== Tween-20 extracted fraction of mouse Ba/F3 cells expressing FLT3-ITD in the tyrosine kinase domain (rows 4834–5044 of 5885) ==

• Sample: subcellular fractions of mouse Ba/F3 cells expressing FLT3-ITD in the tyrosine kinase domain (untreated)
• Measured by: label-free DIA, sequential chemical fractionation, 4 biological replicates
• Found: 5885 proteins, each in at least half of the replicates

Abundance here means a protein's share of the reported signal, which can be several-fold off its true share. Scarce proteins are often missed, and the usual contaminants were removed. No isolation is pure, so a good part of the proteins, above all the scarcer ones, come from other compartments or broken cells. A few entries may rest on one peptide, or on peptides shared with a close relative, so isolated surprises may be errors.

gene	abundance (ppm)	detected_in	annotated_in
Gnptg	5.3	3/4	secreted and Golgi
Dbr1	5.3	3/4	nucleus
Coa5	5.3	4/4	
Erich1	5.3	4/4	
Hps5	5.3	3/4	cytoplasm and cytosol
Atg9a	5.2	4/4	preautophagosomal structure membrane and cytoplasmic vesicle
Mtmr2	5.2	3/4	cytoplasm and early endosome membrane
Surf2	5.2	3/4	
Birc5	5.2	4/4	cytoplasm and nucleus
Eif2ak2	5.2	3/4	cytoplasm and nucleus
Smarcal1	5.2	3/4	nucleus
Wdr76	5.2	3/4	
Pick1	5.2	2/4	cytoplasm and perinuclear region
Slfn9	5.2	3/4	cytoplasm
Vps13b	5.2	2/4	recycling endosome membrane and cytoplasmic vesicle
Pkp4	5.2	3/4	cell junction and desmosome
Nsmce4a	5.2	3/4	
Rps6kc1	5.2	4/4	cytoplasm and membrane
Cd72	5.2	3/4	membrane
Aasdhppt	5.1	4/4	cytoplasm and cytosol
Asap1	5.1	3/4	cytoplasm and membrane
Ncapg2	5.1	3/4	nucleus
Nrbp1	5.1	3/4	cytoplasm and cell cortex
Ttc9c	5.1	3/4	
Pbxip1	5.1	3/4	cytoplasm and cytoskeleton
Arl14ep	5.1	4/4	cytoplasm
Pde4a	5.1	2/4	cytoplasm and cytosol
Slc25a17	5.1	3/4	cytoplasm and peroxisome
Tprkb	5.1	3/4	cytoplasm and cytosol
Epm2aip1	5.1	2/4	endoplasmic reticulum
Taf12	5	3/4	nucleus
Phf20	5	3/4	nucleus
Rufy3	5	3/4	cytoplasm and endomembrane system
Lrp5	5	3/4	membrane and endoplasmic reticulum
Tmem131	5	3/4	membrane
Acd	5	3/4	nucleus and chromosome
Psd4	5	3/4	cell membrane and cell projection
Ltn1	5	4/4	cytoplasm and cytosol
Ranbp10	5	3/4	cytoplasm and nucleus
Mphosph6	5	3/4	nucleus and nucleolus
Chmp7	5	4/4	cytoplasm and nucleus
Ggps1	5	2/4	cytoplasm and perinuclear region
Trub1	5	4/4	nucleus and cytoplasm
Hsd3b7	5	3/4	endoplasmic reticulum
Kin	5	2/4	nucleus and cytoplasm
Maz	5	4/4	nucleus
Ccdc117	5	2/4	cytoplasm and cytoskeleton
Rgs14	5	3/4	nucleus and pml body
Mst1	4.9	3/4	secreted
Ankzf1	4.9	4/4	cytoplasm
Heg1	4.9	2/4	cell membrane and cell junction
Taz	4.9	3/4	
Nkrf	4.9	2/4	nucleus and nucleolus
Top2b	4.9	4/4	nucleus and nucleolus
Proser1	4.9	4/4	
Elmo2	4.9	3/4	cytoplasm and cytosol
Fxr2	4.9	4/4	cytoplasm and cytoplasmic ribonucleoprotein granule
Tmem176b	4.9	3/4	nucleus
Nsun5	4.9	4/4	nucleus and nucleolus
Pcnx3	4.9	3/4	membrane
Gripap1	4.9	3/4	early endosome membrane and recycling endosome membrane
Noc3l	4.9	2/4	nucleus and nucleolus
Tbc1d22a	4.9	3/4	
Xylt1	4.9	3/4	Golgi
Cdc20	4.9	3/4	cytoplasm and cytoskeleton
Ica1	4.9	4/4	cytoplasm and cytosol
Mycbp2	4.9	2/4	nucleus and cell projection
Tapt1	4.8	3/4	cytoplasm and cytoskeleton
Nktr	4.8	2/4	cell membrane
Rex1bd	4.8	3/4	
Haghl	4.8	3/4	
Ythdc2	4.8	3/4	cytoplasm and perinuclear region
Ttf1	4.8	2/4	nucleus and nucleolus
Arsk	4.8	3/4	secreted and lysosome
Rundc1	4.8	4/4	
Dhps	4.8	4/4	
Tbc1d8b	4.8	4/4	cytoplasm and cytosol
Atf7	4.8	4/4	nucleus and nucleoplasm
Hhex	4.8	4/4	nucleus and nuclear body
A430005L14Rik	4.8	3/4	
Kif22	4.8	4/4	nucleus and cytoplasm
Rbks	4.8	2/4	cytoplasm and nucleus
Mtss1	4.8	4/4	cytoplasm and cytoskeleton
Knl1	4.8	3/4	nucleus and chromosome
Slc39a11	4.8	2/4	cell membrane and nucleus
Psme4	4.8	3/4	cytoplasm and cytosol
Med14	4.8	2/4	nucleus
Stag1	4.7	3/4	nucleus and chromosome
Cnnm4	4.7	3/4	cell membrane
Usp1	4.7	3/4	nucleus
Ralgapb	4.7	3/4	
Cep85	4.7	4/4	cytoplasm and cytoskeleton
St7	4.7	3/4	membrane
Ldlrap1	4.7	4/4	cytoplasm
Arap3	4.7	4/4	cytoplasm and cell membrane
Vps50	4.7	3/4	recycling endosome and membrane
Tle1	4.7	4/4	nucleus and cytoplasm
Prkra	4.7	3/4	cytoplasm and perinuclear region
Mindy2	4.7	3/4	
Milr1	4.7	3/4	cell membrane and secreted
N6amt1	4.7	3/4	
Fam20b	4.7	3/4	Golgi
Retsat	4.7	3/4	endoplasmic reticulum
Nop53	4.6	2/4	nucleus and nucleolus
Ppp4r3b	4.6	4/4	cytoplasm and cytoskeleton
Ptpn21	4.6	4/4	cytoplasm and cytoskeleton
Thap11	4.6	4/4	nucleus and cytoplasm
Zcchc17	4.6	4/4	nucleus and nucleolus
Rbm12	4.6	3/4	nucleus
Zcrb1	4.6	2/4	nucleus and nucleoplasm
Dhcr7	4.6	4/4	endoplasmic reticulum
Metap1d	4.6	2/4	mitochondrion
Hdac5	4.6	2/4	nucleus and cytoplasm
Smg6	4.6	3/4	nucleus and nucleolus
Tbc1d10a	4.6	4/4	cell projection and microvillus
Polr3f	4.6	3/4	nucleus
Dennd1a	4.6	4/4	cytoplasmic vesicle and clathrin-coated vesicle membrane
S100a14	4.6	3/4	cytoplasm
Ddx31	4.6	3/4	nucleus and nucleolus
Naa30	4.6	3/4	cytoplasm and nucleus
Ogfod1	4.6	2/4	cytoplasm and nucleus
Lrp6	4.6	4/4	cell membrane and endoplasmic reticulum
Tgfbr2	4.5	3/4	cell membrane and membrane raft
Dhx32	4.5	4/4	nucleus and mitochondrion
Chd2	4.5	2/4	nucleus
Mis18a	4.5	2/4	nucleus and chromosome
Acot11	4.5	3/4	mitochondrion and cytoplasm
Arl6ip4	4.5	2/4	nucleus and nucleolus
Sla	4.5	3/4	cytoplasm and endosome
Sap30	4.5	2/4	nucleus
Iqsec1	4.5	3/4	cytoplasm and nucleus
Taok1	4.5	4/4	cytoplasm
Npat	4.5	2/4	nucleus
Timm21	4.5	2/4	mitochondrion
Agpat3	4.5	4/4	endoplasmic reticulum and nucleus
Cwc22	4.5	2/4	nucleus
Pttg1	4.5	4/4	cytoplasm and nucleus
Csnk1d	4.5	2/4	cytoplasm and nucleus
Tmem185b	4.5	2/4	membrane
Hltf	4.5	3/4	cytoplasm and nucleus
Rnf11	4.5	2/4	early endosome and recycling endosome
Cyb561a3	4.4	4/4	late endosome membrane and lysosome
Rspry1	4.4	3/4	secreted
Vsig10	4.4	3/4	membrane
Cdc27	4.4	3/4	nucleus and cytoplasm
Tnk2	4.4	3/4	cell membrane and nucleus
Bicd1	4.4	3/4	Golgi
H2-T23	4.4	3/4	membrane
Ugcg	4.4	3/4	Golgi
Man2c1	4.4	2/4	cytoplasm
Adar	4.4	2/4	cytoplasm and nucleus
Bud13	4.4	2/4	nucleus
Plpp2	4.4	3/4	membrane and cell membrane
Asxl1	4.4	3/4	nucleus
Prmt7	4.4	4/4	cytoplasm and cytosol
Lrrc8a	4.4	3/4	cell membrane and lysosome
Rnpc3	4.4	2/4	nucleus
Epb41l5	4.4	4/4	cytoplasm and cell junction
Rwdd1	4.4	2/4	
Ptcd1	4.4	3/4	mitochondrion
Tut7	4.4	3/4	cytoplasm
Tnip1	4.3	3/4	cytoplasm and nucleus
Gpn1	4.3	2/4	cytoplasm and nucleus
Vps8	4.3	4/4	
Znrd1	4.3	2/4	
Gins4	4.3	3/4	nucleus and chromosome
Slc1a7	4.3	2/4	photoreceptor inner segment membrane and synaptic cell membrane
Ube3b	4.3	4/4	postsynaptic density
Bmpr2	4.3	3/4	cell membrane
Chn2	4.3	3/4	membrane
Zmym1	4.3	3/4	
Sec14l1	4.3	4/4	cytoplasm and Golgi
Rpp38	4.3	2/4	nucleus and nucleolus
Dph2	4.3	2/4	
Pbx2	4.3	3/4	nucleus
Itgb1bp1	4.3	3/4	nucleus and cytoplasm
Ahdc1	4.3	3/4	nucleus and chromosome
Trim59	4.3	2/4	endoplasmic reticulum
Dhx29	4.3	4/4	cytoplasm
Tada1	4.3	3/4	nucleus
Eif2ak3	4.3	2/4	endoplasmic reticulum
Dimt1	4.3	4/4	nucleus and nucleoplasm
Akap8l	4.2	3/4	nucleus and pml body
Med21	4.2	2/4	nucleus
Ypel5	4.2	3/4	nucleus and cytoplasm
Peak1	4.2	3/4	cytoplasm and cytoskeleton
Csl	4.2	2/4	
Men1	4.2	2/4	nucleus
Orc6	4.2	3/4	nucleus
Akap9	4.2	3/4	Golgi and cytoplasm
Cystm1	4.2	2/4	membrane
Ccm2	4.2	4/4	cytoplasm
Ndufb1	4.2	2/4	mitochondrion
Ints12	4.2	2/4	nucleus
Ripor2	4.2	4/4	cytoplasm and cytoskeleton
Adap1	4.2	3/4	
Runx3	4.2	4/4	nucleus and cytoplasm
Sema6b	4.2	3/4	cell membrane
Arap1	4.2	4/4	cytoplasm and Golgi
Dck	4.2	4/4	nucleus
Klhl22	4.2	3/4	cytoplasm and cytosol
Mc5r	4.2	2/4	cell membrane
Noc2l	4.2	4/4	nucleus and nucleoplasm
Uri1	4.2	2/4	nucleus and cytoplasm
Aspscr1	4.1	3/4	endomembrane system and endoplasmic reticulum
Myb	4.1	3/4	nucleus
Gpam	4.1	3/4	mitochondrion
Gtpbp8	4.1	3/4	
Med6	4.1	3/4	nucleus
Fam32a	4.1	3/4	nucleus
Gemin4	4.1	3/4	